**mrpl1 (Large ribosomal subunit protein uL1m) in Danio rerio**

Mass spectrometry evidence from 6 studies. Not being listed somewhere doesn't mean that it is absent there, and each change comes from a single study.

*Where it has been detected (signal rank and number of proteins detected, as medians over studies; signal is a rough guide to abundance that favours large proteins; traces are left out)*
ventricle; no. 1900 of 5000 (1 study)
atrium; no. 2000 of 5300 (1 study)
liver; no. 2300 of 5200 (1 study)
larval trunk; no. 2700 of 5700 (1 study)
larva; no. 2800 of 6000 (1 study)
embryo; no. 3200 of 7700 (1 study)
PAC2 cells; no. 3900 of 6400 (1 study)